# Bos taurus IGF2BP3 (Insulin like growth factor 2 mRNA binding protein 3)

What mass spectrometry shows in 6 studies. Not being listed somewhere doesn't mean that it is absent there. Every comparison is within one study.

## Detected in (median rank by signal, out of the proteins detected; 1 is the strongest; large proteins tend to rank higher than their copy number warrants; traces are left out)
- 4-6 cell embryo; no. 50 of 1600 (1 study)
- 8-12 cell embryo; no. 50 of 1600 (1 study)
- embryo; no. 74 of 1700 (1 study)
- oocytes; no. 160 of 700 (2 studies, 110 to 210)
- blastocyst; no. 470 of 2200 (2 studies, 230 to 710)
- rumen epithelium; no. 1900 of 3000 (1 study)

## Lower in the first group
- blastocyst vs 8-12 cell stage, in pools of 4 in vivo-developed embryos from Holstein donor cows: 2.7× (n=4)